**Chlorocebus sabaeus TUBGCP3 (Gamma-tubulin complex component) [A0A0D9RY00]**

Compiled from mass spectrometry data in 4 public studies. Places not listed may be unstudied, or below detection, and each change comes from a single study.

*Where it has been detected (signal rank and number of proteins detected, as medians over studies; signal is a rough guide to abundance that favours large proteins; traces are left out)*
- Vero E6 cells (Chlorocebus sabaeus with Severe acute respiratory syndrome coronavirus 2) — rank 1900 of 4400 (3 studies, 1400 to 3000)
- Vero E6 cells — rank 2100 of 5100 (2 studies, 1100 to 3100)
- COS-7 cells — rank 3800 of 7900 (1 study)